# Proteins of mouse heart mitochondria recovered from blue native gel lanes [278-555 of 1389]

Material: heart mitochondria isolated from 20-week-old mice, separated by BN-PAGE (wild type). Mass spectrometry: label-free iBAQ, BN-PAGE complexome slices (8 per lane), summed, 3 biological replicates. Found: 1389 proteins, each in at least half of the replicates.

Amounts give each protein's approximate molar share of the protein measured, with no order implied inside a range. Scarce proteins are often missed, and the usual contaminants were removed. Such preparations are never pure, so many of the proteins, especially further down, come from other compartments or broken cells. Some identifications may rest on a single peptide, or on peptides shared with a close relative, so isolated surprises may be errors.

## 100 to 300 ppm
Medium-chain acyl-CoA ligase ACSF2, mitochondrial (Acsf2) [Q8VCW8]; usual location: mitochondrion
Alpha-actinin-2 (Actn2) [Q9JI91]; usual location: cytoplasm and myofibril
Hydroxyacid-oxoacid transhydrogenase, mitochondrial (Adhfe1) [Q8R0N6]; usual location: mitochondrion
Mitochondrial inner membrane m-AAA protease component AFG3L2 (Afg3l2) [Q8JZQ2]; usual location: mitochondrion
aldose reductase (Akr1b10) [G5E895]
Fructose-bisphosphate aldolase A (Aldoa) [P05064]; usual location: cytoplasm and myofibril
THO complex subunit 4 (Alyref) [O08583]; usual location: nucleus and cytoplasm
Aquaporin-1 (Aqp1) [Q02013]; usual location: cell membrane
2-oxoisovalerate dehydrogenase subunit beta, mitochondrial (Bckdhb) [Q6P3A8]; usual location: mitochondrion
Serine hydrolase BPHL (Bphl) [Q8R164]; usual location: mitochondrion
Calreticulin (Calr) [P14211]; usual location: endoplasmic reticulum and cytoplasm
Chromobox protein homolog 3 (Cbx3/Cbx1) [P23198]; usual location: nucleus
Coenzyme Q-binding protein COQ10 homolog B, mitochondrial (Coq10a) [E9Q3H6]
Cytochrome c oxidase assembly protein COX20, mitochondrial (Cox20) [Q9D7J4]; usual location: mitochondrion
Cathepsin D (Ctsd) [P18242]; usual location: lysosome and melanosome
NADH-cytochrome b5 reductase 3 (Cyb5r3) [Q9DCN2]; usual location: endoplasmic reticulum and mitochondrion
Lipoamide acyltransferase component of branched-chain alpha-keto acid dehydrogenase complex, mitochondrial (Dbt) [P53395]; usual location: mitochondrion
D-glutamate cyclase, mitochondrial (Dglucy) [Q8BH86]; usual location: mitochondrion
Dihydrolipoyllysine-residue acetyltransferase component of pyruvate dehydrogenase complex, mitochondrial (Dlat) [Q8BMF4]; usual location: mitochondrion
Distal membrane-arm assembly complex protein 1 (Dmac1) [Q9CQ00]; usual location: mitochondrion
Enoyl-CoA hydratase domain-containing protein 3, mitochondrial (Echdc3) [Q9D7J9]; usual location: mitochondrion
Eukaryotic translation initiation factor 6 (Eif6) [O55135]; usual location: cytoplasm and nucleus
Electron transfer flavoprotein regulatory factor 1 (Etfrf1) [Q91V16]; usual location: mitochondrion
Oxaloacetate tautomerase Fahd2a, mitochondrial (Fahd2a) [Q3TC72]; usual location: mitochondrion
Phospholipid hydroperoxide glutathione peroxidase GPX4 (Gpx4) [O70325]; usual location: mitochondrion and cytoplasm
Glyoxylate reductase/hydroxypyruvate reductase (Grhpr) [Q91Z53]
Hexokinase-1 (Hk1) [P17710]; usual location: mitochondrion and cytoplasm
Hexokinase-2 (Hk2) [O08528]; usual location: mitochondrion and cytoplasm
Heterogeneous nuclear ribonucleoprotein K (Hnrnpk) [P61979]; usual location: cytoplasm and nucleus
Hydroxysteroid dehydrogenase-like protein 2 (Hsdl2) [Q2TPA8]; usual location: peroxisome and mitochondrion
Heat shock protein HSP 90-beta (Hsp90ab1) [P11499]; usual location: cytoplasm and melanosome
Heat shock 70 kDa protein 1A (Hspa1a/Hspa1b) [Q61696]; usual location: cytoplasm and nucleus
Heat shock cognate 71 kDa protein (Hspa8) [P63017]; usual location: cytoplasm and melanosome
Iron-sulfur cluster assembly factor IBA57, mitochondrial (Iba57) [Q8CAK1]; usual location: mitochondrion
Isochorismatase domain-containing protein 2A (Isoc2a) [P85094]; usual location: cytoplasm and nucleus
L-2-hydroxyglutarate dehydrogenase, mitochondrial (L2hgdh) [Q91YP0]; usual location: mitochondrion
Mitochondrial proton/calcium exchanger protein (Letm1) [Q9Z2I0]; usual location: mitochondrion
Malonyl-CoA decarboxylase, mitochondrial (Mlycd) [Q99J39]; usual location: cytoplasm and mitochondrion
Mitochondrial inner membrane protein Mpv17 (Mpv17) [P19258]; usual location: mitochondrion
NADH-ubiquinone oxidoreductase chain 2 (mt-Nd2) [P03893]; usual location: mitochondrion
Myosin-6 (Myh6) [Q02566]; usual location: cytoplasm and myofibril
Myomesin-1 (Myom1) [Q62234]; usual location: cytoplasm and myofibril
NADH dehydrogenase [ubiquinone] 1 alpha subcomplex assembly factor 3 (Ndufaf3) [Q9JKL4]; usual location: nucleus and mitochondrion
Omega-amidase NIT2 (Nit2) [Q9JHW2]; usual location: cytoplasm
Mitochondrial coenzyme A diphosphatase NUDT8 (Nudt8) [Q9CR24]; usual location: mitochondrion
Dynamin-like GTPase OPA1, mitochondrial (Opa1) [P58281]; usual location: mitochondrion
Mitochondrial-processing peptidase subunit alpha (Pmpca) [Q9DC61]; usual location: mitochondrion
Prostaglandin reductase-3 (Ptgr3) [Q8BGC4]; usual location: peroxisome
UPF0598 protein C8orf82 homolog (Q8VE95)
Small ribosomal subunit protein RACK1 (Rack1) [P68040]; usual location: cell membrane and cytoplasm
RNA-binding protein 3 (Rbm3) [O89086]; usual location: nucleus and cytoplasm
Reactive oxygen species modulator 1 (Romo1) [P60603]; usual location: mitochondrion
Large ribosomal subunit protein eL8 (Rpl7a) [P12970]; usual location: cytoplasm
Large ribosomal subunit protein uL6 (Rpl9) [P51410]; usual location: cytoplasm
Small ribosomal subunit protein eS17 (Rps17) [P63276]; usual location: cytoplasm and nucleus
Small ribosomal subunit protein eS1 (Rps3a) [P97351]; usual location: cytoplasm and nucleus
Small ribosomal subunit protein uS2 (Rpsa) [P14206]; usual location: cell membrane and cytoplasm
Protein S100-A10 (S100a10) [P08207]
SRA stem-loop-interacting RNA-binding protein, mitochondrial (Slirp) [Q9D8T7]; usual location: mitochondrion and nucleus
Transmembrane protein 126A (Tmem126a) [Q9D8Y1]; usual location: mitochondrion
Troponin I, cardiac muscle (Tnni3) [P48787]
Mitochondrial import receptor subunit TOM40 homolog (Tomm40) [Q9QYA2]; usual location: mitochondrion
Ubiquitin-ribosomal protein eL40 fusion protein (Uba52/Rps27a/Ubb/…) [P62984]; usual location: cytoplasm and nucleus
Ubiquinol-cytochrome c reductase complex assembly factor 5 (Uqcc5) [Q8C1Q6]; usual location: mitochondrion
Vimentin (Vim) [P20152]; usual location: cytoplasm and cytoskeleton
von Willebrand factor A domain-containing protein 8 (Vwa8) [Q8CC88]; usual location: mitochondrion

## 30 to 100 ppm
Iron-sulfur clusters transporter ABCB7, mitochondrial (Abcb7) [Q61102]; usual location: mitochondrion
Mitochondrial potassium channel ATP-binding subunit (Abcb8) [Q9CXJ4]; usual location: mitochondrion
sn-1-specific diacylglycerol lipase ABHD11 (Abhd11) [Q8K4F5]; usual location: mitochondrion
Acyl-CoA dehydrogenase family member 10 (Acad10) [Q8K370]
Acetyl-CoA acetyltransferase, cytosolic (Acat2) [Q8CAY6]; usual location: cytoplasm and cytosol
Cytosolic acyl coenzyme A thioester hydrolase (Acot7) [Q91V12]; usual location: cytoplasm and cytosol
Acyl-coenzyme A thioesterase 9, mitochondrial (Acot9/Acot10) [Q9R0X4]; usual location: mitochondrion
Lysophosphatidic acid phosphatase type 6 (Acp6) [Q8BP40]; usual location: mitochondrion
Malonate--CoA ligase ACSF3, mitochondrial (Acsf3) [Q3URE1]; usual location: mitochondrion
Actin, cytoplasmic 1 (Actb) [P60710]; usual location: cytoplasm and cytoskeleton
Adenylate kinase 2, mitochondrial (Ak2) [Q9WTP6]; usual location: mitochondrion
Adenylate kinase 4, mitochondrial (Ak4) [Q9WUR9]; usual location: mitochondrion
Aflatoxin B1 aldehyde reductase member 2 (Akr7a2) [Q8CG76]; usual location: mitochondrion and Golgi
Aldehyde dehydrogenase X, mitochondrial (Aldh1b1) [Q9CZS1]; usual location: mitochondrion
Alpha-methylacyl-CoA racemase (Amacr) [O09174]; usual location: peroxisome and mitochondrion
Acidic leucine-rich nuclear phosphoprotein 32 family member A (Anp32a) [O35381]; usual location: nucleus and cytoplasm
ADP-ribosylation factor 1 (Arf1/Arf2/Arf3) [P84078]; usual location: Golgi and synapse
Outer mitochondrial transmembrane helix translocase (Atad1) [Q9D5T0]; usual location: mitochondrion and peroxisome
ATPase family AAA domain-containing protein 3A (Atad3a) [Q925I1]; usual location: mitochondrion
ATP synthase mitochondrial F1 complex assembly factor 1 (Atpaf1) [Q811I0]; usual location: mitochondrion
Barrier-to-autointegration factor (Banf1) [O54962]; usual location: nucleus and chromosome
Pre-mRNA-splicing factor SPF27 (Bcas2) [Q9D287]; usual location: nucleus and nucleolus
2-oxoisovalerate dehydrogenase subunit alpha, mitochondrial (Bckdha) [P50136]; usual location: mitochondrion
Mitochondrial chaperone BCS1 (Bcs1l) [Q9CZP5]; usual location: mitochondrion
F-actin-capping protein subunit beta (Capzb) [P47757]; usual location: cytoplasm and cytoskeleton
Catalase (Cat) [P24270]; usual location: peroxisome
Caveolin-1 (Cav1) [P49817]; usual location: Golgi and cell membrane
T-complex protein 1 subunit beta (Cct2) [P80314]; usual location: cytoplasm
T-complex protein 1 subunit eta (Cct7) [P80313]; usual location: cytoplasm
Protein CEBPZOS (Cebpzos) [Q8BTE5]; usual location: mitochondrion
Carboxylesterase 1D (Ces1d) [Q8VCT4]; usual location: endoplasmic reticulum and cytoplasm
Cofilin-1 (Cfl1) [P18760]; usual location: nucleus and cytoplasm
CDGSH iron-sulfur domain-containing protein 3, mitochondrial (Cisd3) [B1AR13]; usual location: mitochondrion
ATP-dependent Clp protease proteolytic subunit, mitochondrial (Clpp) [O88696]; usual location: mitochondrion
Cytochrome c oxidase assembly factor 3 homolog, mitochondrial (Coa3) [Q9D2R6]; usual location: mitochondrion
COP9 signalosome complex subunit 8 (Cops8) [Q8VBV7]; usual location: cytoplasm and nucleus
Ubiquinone biosynthesis O-methyltransferase, mitochondrial (Coq3) [Q8BMS4]; usual location: mitochondrion
2-methoxy-6-polyprenyl-1,4-benzoquinol methylase, mitochondrial (Coq5) [Q9CXI0]; usual location: mitochondrion
NADPH-dependent 3-demethoxyubiquinone 3-hydroxylase, mitochondrial (Coq7) [P97478]; usual location: mitochondrion
Cytochrome c oxidase copper chaperone (Cox17) [P56394]; usual location: mitochondrion and cytoplasm
Cytochrome c oxidase subunit 7A2-like, mitochondrial (Cox7a2l) [Q61387]; usual location: mitochondrion
Carbamoyl-phosphate synthase [ammonia], mitochondrial (Cps1) [Q8C196]; usual location: mitochondrion and nucleus
Alpha-crystallin B chain (Cryab) [P23927]; usual location: cytoplasm and cytosol
Citrate synthase (Csl) [Q80X68]
Cytochrome b5 type B (Cyb5b) [Q9CQX2]; usual location: mitochondrion
NADH-cytochrome b5 reductase 1 (Cyb5r1) [Q9DB73]; usual location: membrane
Desmin (Des) [P31001]; usual location: cytoplasm and myofibril
Dihydroorotate dehydrogenase (quinone), mitochondrial (Dhodh) [O35435]; usual location: mitochondrion
ATP synthase subunit s, mitochondrial (Dmac2l) [Q9CRA7]; usual location: mitochondrion
DnaJ homolog subfamily C member 11 (Dnajc11) [Q5U458]; usual location: mitochondrion
Mitochondrial import inner membrane translocase subunit TIM14 (Dnajc19) [Q9CQV7]; usual location: mitochondrion
ER degradation-enhancing alpha-mannosidase-like protein 1 (Edem1) [Q925U4]; usual location: endoplasmic reticulum
Elongation factor 2 (Eef2) [P58252]; usual location: cytoplasm and nucleus
Eukaryotic initiation factor 4A-I (Eif4a1) [P60843]; usual location: cytoplasm and perinuclear region
Endonuclease G, mitochondrial (Endog) [O08600]; usual location: mitochondrion
Bifunctional epoxide hydrolase 2 (Ephx2) [P34914]; usual location: cytoplasm and peroxisome
Enhancer of rudimentary homolog (Erh) [P84089]; usual location: nucleus
Persulfide dioxygenase ETHE1, mitochondrial (Ethe1) [Q9DCM0]; usual location: cytoplasm and nucleus
Fatty acid-binding protein, adipocyte (Fabp4) [P04117]; usual location: cytoplasm and nucleus
Protein FAM210A (Fam210a) [Q8BGY7]; usual location: membrane and mitochondrion
Ferrochelatase, mitochondrial (Fech) [P22315]; usual location: mitochondrion
Fascin (Fscn1) [Q61553]; usual location: cytoplasm and cytosol
FUN14 domain-containing protein 2 (Fundc2) [Q9D6K8]; usual location: mitochondrion and nucleus
Growth hormone-inducible transmembrane protein (Ghitm) [Q91VC9]; usual location: mitochondrion
Guanine nucleotide-binding protein G(i) subunit alpha-2 (Gnai2/Gnai1) [P08752]; usual location: cytoplasm and cytoskeleton
Guanine nucleotide-binding protein G(I)/G(S)/G(T) subunit beta-1 (Gnb1) [P62874]
Guanine nucleotide-binding protein G(I)/G(S)/G(O) subunit gamma-5 (Gng5) [Q80SZ7]; usual location: cell membrane
Glycerol-3-phosphate dehydrogenase, mitochondrial (Gpd2) [Q64521]; usual location: mitochondrion
Maleylacetoacetate isomerase (Gstz1) [Q9WVL0]; usual location: cytoplasm
Histone H1.4 (H1-4) [P43274]; usual location: nucleus and chromosome
Holocytochrome c-type synthase (Hccs) [P53702]; usual location: mitochondrion and membrane
Protein-cysteine N-palmitoyltransferase HHAT-like protein (Hhatl) [Q9D1G3]; usual location: endoplasmic reticulum
HIG1 domain family member 1A, mitochondrial (Higd1a) [Q9JLR9]; usual location: mitochondrion
Hydroxymethylglutaryl-CoA lyase, mitochondrial (Hmgcl) [P38060]; usual location: mitochondrion and peroxisome
Heterogeneous nuclear ribonucleoprotein A3 (Hnrnpa3) [Q8BG05]; usual location: nucleus
Heterogeneous nuclear ribonucleoprotein F (Hnrnpf) [Q9Z2X1]; usual location: nucleus and nucleoplasm
Heterogeneous nuclear ribonucleoprotein H (Hnrnph1) [O35737]; usual location: nucleus and nucleoplasm
Heterogeneous nuclear ribonucleoprotein U (Hnrnpu) [Q8VEK3]; usual location: nucleus and chromosome
Endoplasmin (Hsp90b1) [P08113]; usual location: endoplasmic reticulum and sarcoplasmic reticulum lumen
Interleukin enhancer-binding factor 2 (Ilf2) [Q9CXY6]; usual location: nucleus and nucleolus
Alpha-ketoglutarate dehydrogenase component 4 (Kgd4) [Q9CQX8]; usual location: mitochondrion
Kynurenine--oxoglutarate transaminase 1 (Kyat1) [Q8BTY1]; usual location: cytoplasm and cytosol
Cytosol aminopeptidase (Lap3) [Q9CPY7]; usual location: cytoplasm
L-lactate dehydrogenase A chain (Ldha) [P06151]; usual location: cytoplasm
LYR motif-containing protein 4 (Lyrm4) [Q8K215]; usual location: mitochondrion and nucleus
Myoglobin (Mb) [P04247]; usual location: cytoplasm and sarcoplasm
Methylmalonyl-CoA epimerase, mitochondrial (Mcee) [Q9D1I5]; usual location: mitochondrion
Malate dehydrogenase, cytoplasmic (Mdh1) [P14152]; usual location: cytoplasm and cytosol
Enoyl-[acyl-carrier-protein] reductase, mitochondrial (Mecr) [Q9DCS3]; usual location: mitochondrion
LRP chaperone MESD (Mesd) [Q9ERE7]; usual location: endoplasmic reticulum
MICOS complex subunit MIC13 (Micos13) [Q8R404]; usual location: mitochondrion
Corrinoid adenosyltransferase MMAB (Mmab) [Q9D273]; usual location: mitochondrion
Methylmalonyl-CoA mutase, mitochondrial (Mmut) [P16332]; usual location: mitochondrion and cytoplasm
Large ribosomal subunit protein uL13m (Mrpl13) [Q9D1P0]; usual location: mitochondrion
Large ribosomal subunit protein bL21m (Mrpl21) [Q9D1N9]; usual location: mitochondrion
Large ribosomal subunit protein uL24m (Mrpl24) [Q9CQ06]; usual location: mitochondrion
Large ribosomal subunit protein bL27m (Mrpl27) [Q99N92]; usual location: mitochondrion
Large ribosomal subunit protein mL37 (Mrpl37) [Q921S7]; usual location: mitochondrion
Large ribosomal subunit protein mL43 (Mrpl43) [Q99N89]; usual location: mitochondrion
Large ribosomal subunit protein bL9m (Mrpl9) [Q99N94]; usual location: mitochondrion
Small ribosomal subunit protein bS16m (Mrps16) [Q9CPX7]; usual location: mitochondrion
Small ribosomal subunit protein uS17m (Mrps17) [Q9CQE3]; usual location: mitochondrion
Small ribosomal subunit protein bS21m (Mrps21) [P58059]; usual location: mitochondrion
Small ribosomal subunit protein mS22 (Mrps22) [Q9CXW2]; usual location: mitochondrion
Small ribosomal subunit protein mS23 (Mrps23) [Q8VE22]; usual location: mitochondrion
Small ribosomal subunit protein mS27 (Mrps27) [Q8BK72]; usual location: cytoplasm and mitochondrion
Mitochondrial peptide methionine sulfoxide reductase (Msra) [Q9D6Y7]; usual location: mitochondrion and cytoplasm
Methionine-R-sulfoxide reductase B2, mitochondrial (Msrb2) [Q78J03]; usual location: mitochondrion
Mitochondrial amidoxime reducing component 2 (Mtarc2) [Q922Q1]; usual location: mitochondrion and peroxisome
Metaxin-1 (Mtx1) [P47802]; usual location: mitochondrion
Myosin light chain 3 (Myl3) [P09542]
Nascent polypeptide-associated complex subunit alpha (Naca) [Q60817]; usual location: cytoplasm and nucleus
NAD kinase 2, mitochondrial (Nadk2) [Q8C5H8]; usual location: mitochondrion
ATP-dependent (S)-NAD(P)H-hydrate dehydratase (Naxd) [Q9CZ42]; usual location: mitochondrion
Neutral cholesterol ester hydrolase 1 (Nceh1) [Q8BLF1]; usual location: cell membrane and microsome
NADH dehydrogenase [ubiquinone] 1 alpha subcomplex assembly factor 4 (Ndufaf4) [Q9D1H6]; usual location: mitochondrion and membrane
Cysteine desulfurase (Nfs1) [Q9Z1J3]; usual location: mitochondrion
Non-POU domain-containing octamer-binding protein (Nono) [Q99K48]; usual location: nucleus and nucleolus
Mitochondrial inner membrane protein OXA1L (Oxa1l) [Q8BGA9]; usual location: mitochondrion
Oxidoreductase NAD-binding domain-containing protein 1 (Oxnad1) [Q8VE38]
Parkinson disease protein 7 homolog (Park7) [Q99LX0]; usual location: cell membrane and cytoplasm
Pyruvate carboxylase, mitochondrial (Pc) [Q05920]; usual location: mitochondrion
Poly(rC)-binding protein 1 (Pcbp1) [P60335]; usual location: nucleus and cytoplasm
Peptide deformylase, mitochondrial (Pdf) [S4R2K0]; usual location: mitochondrion
Pyruvate dehydrogenase protein X component, mitochondrial (Pdhx) [Q8BKZ9]; usual location: mitochondrion
Protein disulfide-isomerase A3 (Pdia3) [P27773]; usual location: endoplasmic reticulum and melanosome
[Pyruvate dehydrogenase (acetyl-transferring)] kinase isozyme 4, mitochondrial (Pdk4) [O70571]; usual location: mitochondrion
Pyruvate dehydrogenase phosphatase regulatory subunit, mitochondrial (Pdpr) [Q7TSQ8]; usual location: mitochondrion
Phosphoglycerate mutase 1 (Pgam1) [Q9DBJ1]
Phosphoglycerate kinase 1 (Pgk1) [P09411]; usual location: cytoplasm and cytosol
Presequence protease, mitochondrial (Pitrm1) [Q8K411]; usual location: mitochondrion
Pyridoxal phosphate homeostasis protein (Plpbp) [Q9Z2Y8]
Phospholipid scramblase 1 (Plscr1) [Q9JJ00]; usual location: cell membrane and nucleus
Mitochondrial-processing peptidase subunit beta (Pmpcb) [Q9CXT8]; usual location: mitochondrion
Peptidyl-prolyl cis-trans isomerase A (Ppia) [P17742]; usual location: cytoplasm and secreted
Peptidyl-prolyl cis-trans isomerase B (Ppib) [P24369]; usual location: endoplasmic reticulum and melanosome
Peroxiredoxin-6 (Prdx6) [O08709]; usual location: cytoplasm and lysosome
Prostamide/prostaglandin F synthase (Prxl2b) [Q9DB60]; usual location: cytoplasm and cytosol
Proteasome subunit alpha type-2 (Psma2) [P49722]; usual location: cytoplasm and nucleus
Polypyrimidine tract-binding protein 1 (Ptbp1) [P17225]; usual location: nucleus
Prostaglandin E synthase 2 (Ptges2) [Q8BWM0]; usual location: Golgi and nucleus
Ras-related protein Rab-11B (Rab11b) [P46638]; usual location: recycling endosome membrane and cytoplasmic vesicle
DNA repair protein RAD50 (Rad50) [P70388]; usual location: nucleus and chromosome
Regulator of microtubule dynamics protein 1 (Rmdn1) [Q9DCV4]; usual location: cytoplasm and cytoskeleton
Large ribosomal subunit protein uL1 (Rpl10a) [P53026]; usual location: cytoplasm
Large ribosomal subunit protein eL14 (Rpl14) [Q9CR57]; usual location: cytoplasm
Large ribosomal subunit protein uL22 (Rpl17) [Q9CPR4]; usual location: cytoplasm
Large ribosomal subunit protein eL22 (Rpl22) [P67984]; usual location: cytoplasm
Large ribosomal subunit protein eL27 (Rpl27) [P61358]; usual location: cytoplasm and cytosol
Large ribosomal subunit protein eL30 (Rpl30) [P62889]; usual location: cytoplasm
Large ribosomal subunit protein eL43 (Rpl37a) [P61514]; usual location: cytoplasm
Large ribosomal subunit protein uL4 (Rpl4) [Q9D8E6]; usual location: cytoplasm
Large ribosomal subunit protein uL2 (Rpl8) [P62918]; usual location: cytoplasm
Large ribosomal subunit protein uL10 (Rplp0) [P14869]; usual location: nucleus and cytoplasm
Small ribosomal subunit protein eS10 (Rps10) [P63325]; usual location: cytoplasm and nucleus
Small ribosomal subunit protein uS5 (Rps2) [P25444]; usual location: cytoplasm and nucleus
Small ribosomal subunit protein eS24 (Rps24) [P62849]; usual location: cytoplasm and nucleus
Small ribosomal subunit protein eS6 (Rps6) [P62754]; usual location: cytoplasm and nucleus
Small ribosomal subunit protein eS7 (Rps7) [P62082]; usual location: cytoplasm and cytoskeleton
Small ribosomal subunit protein eS8 (Rps8) [P62242]; usual location: cytoplasm and membrane
NAD(P)H oxidoreductase RTN4IP1, mitochondrial (Rtn4ip1) [Q924D0]; usual location: mitochondrion
Saccharopine dehydrogenase-like oxidoreductase (Sccpdh) [Q8R127]
Serine hydrolase-like protein (Serhl) [Q9EPB5]; usual location: cytoplasm and perinuclear region
Alpha-sarcoglycan (Sgca) [P82350]; usual location: cell membrane and sarcolemma
Delta-sarcoglycan (Sgcd) [P82347]; usual location: cell membrane and sarcolemma
Serine hydroxymethyltransferase, mitochondrial (Shmt2) [Q9CZN7]; usual location: mitochondrion and cytoplasm
NAD-dependent protein deacetylase sirtuin-3 (Sirt3) [Q8R104]; usual location: mitochondrion and cytoplasm
NAD-dependent protein deacylase sirtuin-5, mitochondrial (Sirt5) [Q8K2C6]; usual location: mitochondrion and cytoplasm
Mitochondrial glutamate carrier 1 (Slc25a22) [Q9D6M3]; usual location: mitochondrion
ADP/ATP translocase 4 (Slc25a31) [Q3V132]; usual location: mitochondrion and membrane
Mitochondrial nicotinamide adenine dinucleotide transporter SLC25A51 (Slc25a51) [Q5HZI9]; usual location: mitochondrion
Sarcolemmal membrane-associated protein (Slmap) [Q3URD3]; usual location: cell membrane and sarcolemma
U2 small nuclear ribonucleoprotein A' (Snrpa1) [P57784]; usual location: nucleus
Small nuclear ribonucleoprotein Sm D1 (Snrpd1) [P62315]; usual location: cytoplasm and cytosol
Small nuclear ribonucleoprotein Sm D3 (Snrpd3) [P62320]; usual location: cytoplasm and cytosol
Signal peptidase complex subunit 2 (Spcs2) [Q9CYN2]; usual location: endoplasmic reticulum
Sepiapterin reductase (Spr) [Q64105]; usual location: cytoplasm
SPRY domain-containing protein 4 (Spryd4) [Q91WK1]
Sulfide:quinone oxidoreductase, mitochondrial (Sqor) [Q9R112]; usual location: mitochondrion
Single-stranded DNA-binding protein, mitochondrial (Ssbp1) [Q9CYR0]; usual location: mitochondrion
Sulfite oxidase, mitochondrial (Suox) [Q8R086]; usual location: mitochondrion
Translational activator of cytochrome c oxidase 1 (Taco1) [Q8K0Z7]; usual location: mitochondrion
Transgelin-2 (Tagln2) [Q9WVA4]
Mitochondrial import inner membrane translocase subunit Tim13 (Timm13) [P62075]; usual location: mitochondrion
Mitochondrial import inner membrane translocase subunit TIM44 (Timm44) [O35857]; usual location: mitochondrion
Mitochondrial import inner membrane translocase subunit TIM50 (Timm50) [Q9D880]; usual location: mitochondrion
Complex I assembly factor TIMMDC1, mitochondrial (Timmdc1) [Q8BUY5]; usual location: mitochondrion
Transketolase (Tkt) [P40142]
Transmembrane protein 11, mitochondrial (Tmem11) [Q8BK08]; usual location: mitochondrion
Transmembrane protein 143 (Tmem143) [Q8VD26]; usual location: membrane
Transmembrane protein 177 (Tmem177) [Q8BPE4]; usual location: mitochondrion
Transmembrane protein 186 (Tmem186) [Q9CR76]; usual location: mitochondrion
Mitochondrial import receptor subunit TOM5 homolog (Tomm5) [B1AXP6]; usual location: mitochondrion
Tropomyosin alpha-3 chain (Tpm3) [P21107]; usual location: cytoplasm and cytoskeleton
Elongation factor Ts, mitochondrial (Tsfm) [Q9CZR8]; usual location: mitochondrion
Thiosulfate sulfurtransferase (Tst) [P52196]; usual location: mitochondrion
Tubulin beta-4B chain (Tubb4b/Tubb4a) [P68372]; usual location: cytoplasm and cytoskeleton
Thioredoxin reductase 2, mitochondrial (Txnrd2) [Q9JLT4]; usual location: mitochondrion
Putative mitochondrial transporter UCP3 (Ucp3) [P56501]; usual location: mitochondrion
Ubiquinol-cytochrome c reductase complex assembly factor 1 (Uqcc1) [Q9CWU6]; usual location: mitochondrion and cytoplasmic vesicle
Ubiquinol-cytochrome c reductase complex assembly factor 2 (Uqcc2) [Q9CQY6]; usual location: mitochondrion
U3 small nucleolar RNA-associated protein 18 homolog (Utp18) [Q5SSI6]; usual location: nucleus and nucleolus
Transitional endoplasmic reticulum ATPase (Vcp) [Q01853]; usual location: cytoplasm and cytosol
Methylosome protein WDR77 (Wdr77) [Q99J09]; usual location: nucleus and cytoplasm
14-3-3 protein epsilon (Ywhae) [P62259]; usual location: nucleus and cytoplasm
14-3-3 protein zeta/delta (Ywhaz) [P63101]; usual location: cytoplasm and melanosome

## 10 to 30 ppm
Evolutionarily conserved signaling intermediate in Toll pathway, mitochondrial (Ecsit) [Q9QZH6]; usual location: cytoplasm and nucleus
Glycerol kinase (Gk) [Q64516]; usual location: mitochondrion and nucleus
PC4 and SFRS1-interacting protein (Psip1) [Q99JF8]; usual location: nucleus
Reticulon-1 (Rtn1) [Q8K0T0]; usual location: endoplasmic reticulum and Golgi
T-complex protein 1 subunit alpha (Tcp1) [P11983]; usual location: cytoplasm and cytosol
Mitochondrial import inner membrane translocase subunit Tim9 (Timm9) [Q9WV98]; usual location: mitochondrion